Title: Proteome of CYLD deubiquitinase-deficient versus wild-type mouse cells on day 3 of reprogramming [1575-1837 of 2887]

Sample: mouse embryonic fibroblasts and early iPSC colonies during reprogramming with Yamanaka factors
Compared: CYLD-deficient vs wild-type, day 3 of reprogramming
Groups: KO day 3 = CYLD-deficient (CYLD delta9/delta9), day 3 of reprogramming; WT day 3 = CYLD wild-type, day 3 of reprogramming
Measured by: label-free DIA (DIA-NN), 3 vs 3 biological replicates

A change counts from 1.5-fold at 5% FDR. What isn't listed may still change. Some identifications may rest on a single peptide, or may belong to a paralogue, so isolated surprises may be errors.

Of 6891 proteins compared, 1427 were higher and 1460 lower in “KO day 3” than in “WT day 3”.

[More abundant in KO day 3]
Tmem165 (Putative divalent cation/proton antiporter TMEM165): 1.8x, 3/3 agree; Eci2 (Enoyl-CoA delta isomerase 2): 1.8x, 3/3 agree; Kdsr (3-ketodihydrosphingosine reductase): 1.8x, 3/3 agree; Reck (Reversion-inducing cysteine-rich protein with Kazal motifs): 1.8x, 3/3 agree; Uqcrc2 (Cytochrome b-c1 complex subunit 2, mitochondrial): 1.8x, 3/3 agree; Mrps18b (Small ribosomal subunit protein mS40): 1.8x, 3/3 agree; Tecr (Very-long-chain enoyl-CoA reductase): 1.8x, 3/3 agree; Faf2 (FAS-associated factor 2): 1.8x, 3/3 agree; Otogl (Otogelin-like protein): 1.8x, 3/3 agree; Tmem41b (Transmembrane protein 41B): 1.8x, 3/3 agree; Mcu (Calcium uniporter protein, mitochondrial): 1.8x, 3/3 agree; Hycc1 (Hyccin): 1.8x, 3/3 agree; Cdkn2a (Tumor suppressor ARF): 1.8x, 3/3 agree; Cpt1c (Palmitoyl thioesterase CPT1C): 1.8x, 3/3 agree; Golim4 (Golgi integral membrane protein 4): 1.8x, 3/3 agree; Nt5dc3 (5'-nucleotidase domain-containing protein 3): 1.8x, 3/3 agree; Atp5po (ATP synthase peripheral stalk subunit OSCP, mitochondrial): 1.8x, 3/3 agree; Ndufs6 (NADH dehydrogenase [ubiquinone] iron-sulfur protein 6, mitochondrial): 1.8x, 3/3 agree; Camk2d/Camk2g (Calcium/calmodulin-dependent protein kinase type II subunit delta): 1.8x, 3/3 agree; Ssr3 (Translocon-associated protein subunit gamma): 1.8x, 3/3 agree; Clptm1 (Putative lipid scramblase CLPTM1): 1.8x, 3/3 agree; Prcp (Lysosomal Pro-X carboxypeptidase): 1.8x, 3/3 agree; Tmbim6 (Bax inhibitor 1): 1.8x, 3/3 agree; Sypl1 (Synaptophysin-like protein 1): 1.8x, 3/3 agree.
Esyt2 (Extended synaptotagmin-2): 1.8x, 3/3 agree; Scpep1 (Retinoid-inducible serine carboxypeptidase): 1.8x, 3/3 agree; Adam17 (Disintegrin and metalloproteinase domain-containing protein 17): 1.8x, 3/3 agree; Lamc1 (Laminin subunit gamma-1): 1.8x, 3/3 agree; Mpdu1 (Mannose-P-dolichol utilization defect 1 protein): 1.8x, 3/3 agree; Pck2 (Phosphoenolpyruvate carboxykinase [GTP], mitochondrial): 1.8x, 3/3 agree; Rab18 (Ras-related protein Rab-18): 1.8x, 3/3 agree; Ndufb9 (NADH dehydrogenase [ubiquinone] 1 beta subcomplex subunit 9): 1.8x, 3/3 agree; Man1a2 (Mannosyl-oligosaccharide 1,2-alpha-mannosidase IB): 1.8x, 3/3 agree; Tmem177 (Transmembrane protein 177): 1.8x, 3/3 agree; Elovl5 (Very long chain fatty acid elongase 5): 1.8x, 3/3 agree; Gpat3/Gpat4 (Glycerol-3-phosphate acyltransferase 3): 1.8x, 3/3 agree; Mrps26 (Small ribosomal subunit protein mS26): 1.8x, 3/3 agree; Tmtc3 (Protein O-mannosyl-transferase TMTC3): 1.8x, 3/3 agree; Cst3 (Cystatin-C): 1.8x, 3/3 agree; Ror2 (Tyrosine-protein kinase transmembrane receptor ROR2): 1.8x, 3/3 agree; Mgst1 (Microsomal glutathione S-transferase 1): 1.8x, 3/3 agree; Lpar1 (Lysophosphatidic acid receptor 1): 1.8x, 3/3 agree; Pnpla7/Pnpla6 (Patatin-like phospholipase domain-containing protein 7): 1.8x, 3/3 agree; Plec (Plectin): 1.8x, 3/3 agree; Top2a/Top2b (DNA topoisomerase 2-alpha): 1.8x, 3/3 agree; Ndufs4 (NADH dehydrogenase [ubiquinone] iron-sulfur protein 4, mitochondrial): 1.8x, 3/3 agree; Rhoq (Rho-related GTP-binding protein RhoQ): 1.8x, 3/3 agree; Dlst (Dihydrolipoyllysine-residue succinyltransferase component of 2-oxoglutarate dehydrogenase complex, mitochondrial): 1.8x, 3/3 agree.
Pgrmc2 (Membrane-associated progesterone receptor component 2): 1.8x, 3/3 agree; Npr2 (Atrial natriuretic peptide receptor 2): 1.8x, 3/3 agree; Mrps34 (Small ribosomal subunit protein mS34): 1.8x, 3/3 agree; Man1b1 (Endoplasmic reticulum mannosyl-oligosaccharide 1,2-alpha-mannosidase): 1.8x, 3/3 agree; Hmga2 (High mobility group protein HMGI-C): 1.8x, 3/3 agree; Por (NADPH--cytochrome P450 reductase): 1.8x, 3/3 agree; H2az1/H2az2 (Histone H2A.Z): 1.8x, 3/3 agree; Selenok (Selenoprotein K): 1.8x, 3/3 agree; Ecsit (Evolutionarily conserved signaling intermediate in Toll pathway, mitochondrial): 1.8x, 3/3 agree; Nup62 (Nuclear pore glycoprotein p62): 1.8x, 3/3 agree; Mccc1 (Methylcrotonoyl-CoA carboxylase subunit alpha, mitochondrial): 1.8x, 3/3 agree; Xirp2/Lima1 (Xin actin-binding repeat-containing protein 2): 1.8x, 3/3 agree; Ttc38 (Tetratricopeptide repeat protein 38): 1.8x, 3/3 agree; Hsd17b8 ((3R)-3-hydroxyacyl-CoA dehydrogenase): 1.8x, 3/3 agree; Mgrn1 (E3 ubiquitin-protein ligase MGRN1): 1.8x, 3/3 agree; Pomk (Protein O-mannose kinase): 1.8x, 3/3 agree; Col1a2 (Collagen alpha-2(I) chain): 1.8x, 3/3 agree; Ebp (3-beta-hydroxysteroid-Delta(8),Delta(7)-isomerase): 1.8x, 3/3 agree; Suclg1 (Succinate--CoA ligase [ADP/GDP-forming] subunit alpha, mitochondrial): 1.8x, 3/3 agree; Ilvbl (2-hydroxyacyl-CoA lyase 2): 1.8x, 3/3 agree; Ppib (Peptidyl-prolyl cis-trans isomerase B): 1.8x, 3/3 agree; Iars2 (Isoleucine--tRNA ligase, mitochondrial): 1.8x, 3/3 agree; Sptlc2 (Serine palmitoyltransferase 2): 1.8x, 3/3 agree; Alg5 (Dolichyl-phosphate beta-glucosyltransferase): 1.8x, 3/3 agree.
Sdf2l1 (Stromal cell-derived factor 2-like protein 1): 1.8x, 3/3 agree; Mrpl20 (Large ribosomal subunit protein bL20m): 1.8x, 3/3 agree; Slc25a4/Slc25a5 (ADP/ATP translocase 1): 1.8x, 3/3 agree; Gnb2 (Guanine nucleotide-binding protein G(I)/G(S)/G(T) subunit beta-2): 1.8x, 3/3 agree; Mrps23 (Small ribosomal subunit protein mS23): 1.8x, 3/3 agree; Dnajb11 (DnaJ homolog subfamily B member 11): 1.8x, 3/3 agree; Pdk3 ([Pyruvate dehydrogenase (acetyl-transferring)] kinase isozyme 3, mitochondrial): 1.8x, 3/3 agree; Lama4 (Laminin subunit alpha-4): 1.8x, 3/3 agree; Eif2ak2 (Interferon-induced, double-stranded RNA-activated protein kinase): 1.8x, 3/3 agree; Cracdl (Capping protein-inhibiting regulator of actin-like): 1.8x, 3/3 agree; Sel1l (Protein sel-1 homolog 1): 1.8x, 3/3 agree; Prdx3 (Thioredoxin-dependent peroxide reductase, mitochondrial): 1.8x, 3/3 agree; Vcan (Versican core protein): 1.8x, 3/3 agree; Tmx1 (Thioredoxin-related transmembrane protein 1): 1.8x, 3/3 agree; Mrps27 (Small ribosomal subunit protein mS27): 1.8x, 3/3 agree; Lgmn (Legumain): 1.8x, 3/3 agree; Lman2l (VIP36-like protein): 1.7x, 3/3 agree; Cyp4f14 (Leukotriene-B4 omega-hydroxylase 3): 1.7x, 3/3 agree; Tmem168 (Transmembrane protein 168): 1.7x, 3/3 agree; Tor1a (Torsin-1A): 1.7x, 3/3 agree; Pycr2/Pycr1 (Pyrroline-5-carboxylate reductase 2): 1.7x, 3/3 agree; Ttc7b (Tetratricopeptide repeat protein 7B): 1.7x, 3/3 agree; Piezo1 (Piezo-type mechanosensitive ion channel component 1): 1.7x, 3/3 agree; Emc1 (ER membrane protein complex subunit 1): 1.7x, 3/3 agree.
Ndufa9 (NADH dehydrogenase [ubiquinone] 1 alpha subcomplex subunit 9, mitochondrial): 1.7x, 3/3 agree; Mgat2 (Alpha-1,6-mannosyl-glycoprotein 2-beta-N-acetylglucosaminyltransferase): 1.7x, 3/3 agree; Trmt10c (tRNA methyltransferase 10 homolog C): 1.7x, 3/3 agree; Kdm2b (Lysine-specific demethylase 2B): 1.7x, 3/3 agree; Sec22a (Vesicle-trafficking protein SEC22a): 1.7x, 3/3 agree; Fam177a1 (Protein FAM177A1): 1.7x, 3/3 agree; Hspa9 (Stress-70 protein, mitochondrial): 1.7x, 3/3 agree; Mecr (Enoyl-[acyl-carrier-protein] reductase, mitochondrial): 1.7x, 3/3 agree; Lonp1 (Lon protease homolog, mitochondrial): 1.7x, 3/3 agree; Ndufv1 (NADH dehydrogenase [ubiquinone] flavoprotein 1, mitochondrial): 1.7x, 3/3 agree; Vwa8 (von Willebrand factor A domain-containing protein 8): 1.7x, 3/3 agree; Plxna1 (Plexin-A1): 1.7x, 3/3 agree; Fitm2 (Acyl-coenzyme A diphosphatase FITM2): 1.7x, 3/3 agree; Utp11 (Probable U3 small nucleolar RNA-associated protein 11): 1.7x, 3/3 agree; Eci1 (Enoyl-CoA delta isomerase 1, mitochondrial): 1.7x, 3/3 agree; Gusb (Beta-glucuronidase): 1.7x, 3/3 agree; Rcor2/Rbmx (REST corepressor 2): 1.7x, 3/3 agree; Scarb2 (Lysosome membrane protein 2): 1.7x, 3/3 agree; Pmpcb (Mitochondrial-processing peptidase subunit beta): 1.7x, 3/3 agree; Pwp2 (Periodic tryptophan protein 2 homolog): 1.7x, 3/3 agree; Nup155 (Nuclear pore complex protein Nup155): 1.7x, 3/3 agree; Emc2 (ER membrane protein complex subunit 2): 1.7x, 3/3 agree; Suds3 (Sin3 histone deacetylase corepressor complex component SDS3): 1.7x, 3/3 agree; Slc30a9 (Proton-coupled zinc antiporter SLC30A9, mitochondrial): 1.7x, 3/3 agree.
Zmpste24 (CAAX prenyl protease 1 homolog): 1.7x, 3/3 agree; Egfr (Epidermal growth factor receptor): 1.7x, 3/3 agree; Rnf13 (E3 ubiquitin-protein ligase RNF13): 1.7x, 3/3 agree; Sdha (Succinate dehydrogenase [ubiquinone] flavoprotein subunit, mitochondrial): 1.7x, 3/3 agree; Slc3a2 (Amino acid transporter heavy chain SLC3A2): 1.7x, 3/3 agree; Pmpca (Mitochondrial-processing peptidase subunit alpha): 1.7x, 3/3 agree; Scamp1 (Secretory carrier-associated membrane protein 1): 1.7x, 3/3 agree; Sec22b (Vesicle-trafficking protein SEC22b): 1.7x, 3/3 agree; Tmbim1 (Protein lifeguard 3): 1.7x, 3/3 agree; Mrpl40 (Large ribosomal subunit protein mL40): 1.7x, 3/3 agree; Hadha (Trifunctional enzyme subunit alpha, mitochondrial): 1.7x, 3/3 agree; Matr3 (Matrin-3): 1.7x, 3/3 agree.

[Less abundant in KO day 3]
Ppp2r5e (Serine/threonine-protein phosphatase 2A 56 kDa regulatory subunit epsilon isoform): 1.8x, 3/3 agree; Mcrs1 (Microspherule protein 1): 1.8x, 3/3 agree; Edf1 (Endothelial differentiation-related factor 1): 1.8x, 3/3 agree; Hsph1 (Heat shock protein 105 kDa): 1.8x, 3/3 agree; Pafah1b2 (Platelet-activating factor acetylhydrolase IB subunit alpha2): 1.8x, 3/3 agree; Gspt1 (Eukaryotic peptide chain release factor GTP-binding subunit ERF3A): 1.8x, 3/3 agree; Usp5 (Ubiquitin carboxyl-terminal hydrolase 5): 1.8x, 3/3 agree; Hck (Tyrosine-protein kinase HCK): 1.8x, 3/3 agree; Cript (Cysteine-rich PDZ-binding protein): 1.8x, 3/3 agree; Psme3 (Proteasome activator complex subunit 3): 1.8x, 3/3 agree; Dpp8 (Dipeptidyl peptidase 8): 1.8x, 3/3 agree; Bag1 (BAG family molecular chaperone regulator 1): 1.8x, 3/3 agree; Chkb (Choline/ethanolamine kinase): 1.8x, 3/3 agree; Pitpna/Pitpnb (Phosphatidylinositol transfer protein alpha isoform): 1.8x, 3/3 agree; Rpl37 (Large ribosomal subunit protein eL37): 1.8x, 3/3 agree; Hif1an (Hypoxia-inducible factor 1-alpha inhibitor): 1.8x, 3/3 agree; Dpp9 (Dipeptidyl peptidase 9): 1.8x, 3/3 agree; Pcna (Proliferating cell nuclear antigen): 1.8x, 3/3 agree; Gmppa (Mannose-1-phosphate guanylyltransferase regulatory subunit alpha): 1.8x, 3/3 agree; Arhgef1 (Rho guanine nucleotide exchange factor 1): 1.8x, 3/3 agree; Hspbap1 (HSPB1-associated protein 1): 1.8x, 3/3 agree; Surf2 (Surfeit locus protein 2): 1.8x, 3/3 agree; Lrrc40 (Leucine-rich repeat-containing protein 40): 1.8x, 3/3 agree; Rpl29 (Large ribosomal subunit protein eL29): 1.8x, 3/3 agree; Ppm1b/Ppm1a (Protein phosphatase 1B): 1.8x, 3/3 agree; Ppp2r2d (Serine/threonine-protein phosphatase 2A 55 kDa regulatory subunit B delta isoform): 1.8x, 3/3 agree; Btf3l4 (Transcription factor BTF3 homolog 4): 1.8x, 3/3 agree; Dhrs11 (Dehydrogenase/reductase SDR family member 11): 1.8x, 3/3 agree; Ckb (Creatine kinase B-type): 1.8x, 3/3 agree.
Dip2b (Disco-interacting protein 2 homolog B): 1.8x, 3/3 agree; Ipo7 (Importin-7): 1.8x, 3/3 agree; Elp4 (Elongator complex protein 4): 1.8x, 3/3 agree; Fcsk (L-fucose kinase): 1.8x, 3/3 agree; Osbpl1a (Oxysterol-binding protein-related protein 1): 1.8x, 3/3 agree; Rabl2 (Rab-like protein 2A): 1.8x, 3/3 agree; Vps4a (Vacuolar protein sorting-associated protein 4A): 1.8x, 3/3 agree; Eif5 (Eukaryotic translation initiation factor 5): 1.8x, 3/3 agree; Bin3 (Bridging integrator 3): 1.8x, 3/3 agree; Xpo1 (Exportin-1): 1.8x, 3/3 agree; Arrb2 (Beta-arrestin-2): 1.8x, 3/3 agree; Rps29 (Small ribosomal subunit protein uS14): 1.8x, 3/3 agree; Arih1 (E3 ubiquitin-protein ligase ARIH1): 1.8x, 3/3 agree; Shroom2 (Protein Shroom2): 1.8x, 3/3 agree; Gemin6 (Gem-associated protein 6): 1.8x, 3/3 agree; Fam50a (Protein FAM50A): 1.8x, 3/3 agree; Spint2 (Kunitz-type protease inhibitor 2): 1.8x, 3/3 agree; Pcyt2 (Ethanolamine-phosphate cytidylyltransferase): 1.8x, 3/3 agree; Mex3d (RNA-binding protein MEX3D): 1.8x, 3/3 agree; Rps6ka4 (Ribosomal protein S6 kinase alpha-4): 1.8x, 3/3 agree; Cnot4 (CCR4-NOT transcription complex subunit 4): 1.8x, 3/3 agree; Wipf1 (WAS/WASL-interacting protein family member 1): 1.8x, 3/3 agree; Lrch1 (Leucine-rich repeat and calponin homology domain-containing protein 1): 1.8x, 2/2 agree; Nrdc (Nardilysin): 1.8x, 3/3 agree; Ccdc25 (Coiled-coil domain-containing protein 25): 1.8x, 3/3 agree; Anp32a (Acidic leucine-rich nuclear phosphoprotein 32 family member A): 1.8x, 3/3 agree; Pls3 (Plastin-3): 1.8x, 3/3 agree; Dmtn (Dematin): 1.8x, 3/3 agree; Appl1 (DCC-interacting protein 13-alpha): 1.8x, 3/3 agree.
Pbk (Lymphokine-activated killer T-cell-originated protein kinase): 1.8x, 3/3 agree; Naa10 (N-alpha-acetyltransferase 10): 1.8x, 3/3 agree; Trip13 (Pachytene checkpoint protein 2 homolog): 1.8x, 3/3 agree; Dus3l (tRNA-dihydrouridine(47) synthase [NAD(P)(+)]-like): 1.8x, 3/3 agree; Dlgap3 (Disks large-associated protein 3): 1.8x, 3/3 agree; Hat1 (Histone acetyltransferase type B catalytic subunit): 1.8x, 3/3 agree; Polr3f (DNA-directed RNA polymerase III subunit RPC6): 1.8x, 3/3 agree; Eml2 (Echinoderm microtubule-associated protein-like 2): 1.8x, 3/3 agree; Wbp4 (WW domain-binding protein 4): 1.8x, 3/3 agree; Eif2b5 (Translation initiation factor eIF2B subunit epsilon): 1.8x, 3/3 agree; Kif15 (Kinesin-like protein KIF15): 1.8x, 3/3 agree; Alkbh5 (RNA demethylase ALKBH5): 1.8x, 3/3 agree; Fig4 (Polyphosphoinositide phosphatase): 1.8x, 3/3 agree; Ide (Insulin-degrading enzyme): 1.8x, 3/3 agree; Zng1 (Zinc-regulated GTPase metalloprotein activator 1): 1.8x, 3/3 agree; Tgs1 (Trimethylguanosine synthase): 1.8x, 3/3 agree; Adh5 (Alcohol dehydrogenase class-3): 1.8x, 3/3 agree; Ezr/Msn/Rdx (Ezrin): 1.8x, 3/3 agree; Nudt14 (Uridine diphosphate glucose pyrophosphatase NUDT14): 1.8x, 3/3 agree; Inpp1 (Inositol polyphosphate 1-phosphatase): 1.8x, 3/3 agree; Ahcy (Adenosylhomocysteinase): 1.8x, 3/3 agree; Rps15 (Small ribosomal subunit protein uS19): 1.8x, 3/3 agree; Nav1 (Neuron navigator 1): 1.8x, 3/3 agree; Asap1 (Arf-GAP with SH3 domain, ANK repeat and PH domain-containing protein 1): 1.8x, 3/3 agree; Xylb (Xylulose kinase): 1.8x, 3/3 agree; Psma7 (Proteasome subunit alpha type-7): 1.8x, 3/3 agree; Dph2 (2-(3-amino-3-carboxypropyl)histidine synthase subunit 2): 1.8x, 3/3 agree; Q3U6N9 (UPF0488 protein C8orf33 homolog): 1.8x, 3/3 agree; Ica1 (Islet cell autoantigen 1): 1.8x, 3/3 agree.
Mettl26 (Methyltransferase-like 26): 1.8x, 3/3 agree; Exo1 (Exonuclease 1): 1.8x, 3/3 agree; Ddi2 (Protein DDI1 homolog 2): 1.8x, 3/3 agree; Prim2 (DNA primase large subunit): 1.8x, 3/3 agree; Rnf31 (E3 ubiquitin-protein ligase RNF31): 1.8x, 3/3 agree; Usp45 (Ubiquitin carboxyl-terminal hydrolase 45): 1.8x, 3/3 agree; Casp3 (Caspase-3): 1.8x, 3/3 agree; Tbc1d13 (TBC1 domain family member 13): 1.8x, 3/3 agree; Ccdc186 (Coiled-coil domain-containing protein 186): 1.8x, 3/3 agree; Pou2f1 (POU domain, class 2, transcription factor 1): 1.8x, 3/3 agree; Samd4b (Protein Smaug homolog 2): 1.8x, 3/3 agree; Camsap1 (Calmodulin-regulated spectrin-associated protein 1): 1.8x, 3/3 agree; Tom1l1 (TOM1-like protein 1): 1.8x, 3/3 agree; Gltp (Glycolipid transfer protein): 1.8x, 3/3 agree; Anp32b (Acidic leucine-rich nuclear phosphoprotein 32 family member B): 1.8x, 3/3 agree; Atg4b (Cysteine protease ATG4B): 1.8x, 3/3 agree; Serbp1 (SERPINE1 mRNA-binding protein 1): 1.8x, 3/3 agree; Cry1/Cry2 (Cryptochrome-1): 1.8x, 3/3 agree; Trip10 (Cdc42-interacting protein 4): 1.8x, 3/3 agree; Dpysl2 (Dihydropyrimidinase-related protein 2): 1.8x, 3/3 agree; Xrcc4 (DNA repair protein XRCC4): 1.8x, 3/3 agree; Prim1 (DNA primase small subunit): 1.8x, 3/3 agree; Prdx6 (Peroxiredoxin-6): 1.8x, 3/3 agree; Ctps2/Ctps1 (CTP synthase 2): 1.8x, 3/3 agree; Nkain4 (Sodium/potassium-transporting ATPase subunit beta-1-interacting protein 4): 1.8x, 3/3 agree; Rpl10 (Large ribosomal subunit protein uL16): 1.8x, 3/3 agree; Eif3g (Eukaryotic translation initiation factor 3 subunit G): 1.8x, 3/3 agree; Rps6kb1 (Ribosomal protein S6 kinase beta-1): 1.8x, 3/3 agree; Ran (GTP-binding nuclear protein Ran): 1.8x, 3/3 agree.
Uba3 (NEDD8-activating enzyme E1 catalytic subunit): 1.8x, 3/3 agree; Npepps (Puromycin-sensitive aminopeptidase): 1.8x, 3/3 agree; Anp32e (Acidic leucine-rich nuclear phosphoprotein 32 family member E): 1.8x, 3/3 agree; Cggbp1 (CGG triplet repeat-binding protein 1): 1.8x, 3/3 agree; Ate1 (Arginyl-tRNA--protein transferase 1): 1.8x, 3/3 agree; Zdhhc23 (Palmitoyltransferase ZDHHC23): 1.8x, 3/3 agree; Esrp2 (Epithelial splicing regulatory protein 2): 1.8x, 3/3 agree; Spr (Sepiapterin reductase): 1.8x, 3/3 agree; Tsc2 (Tuberin): 1.8x, 3/3 agree; Ddah2 (Putative hydrolase DDAH2): 1.8x, 3/3 agree; Ipo11 (Importin-11): 1.8x, 3/3 agree; Mapk7 (Mitogen-activated protein kinase 7): 1.8x, 3/3 agree; Ptpn13 (Tyrosine-protein phosphatase non-receptor type 13): 1.8x, 3/3 agree; Psma1 (Proteasome subunit alpha type-1): 1.8x, 3/3 agree; Cspp1 (Centrosome and spindle pole associated protein 1): 1.8x, 3/3 agree.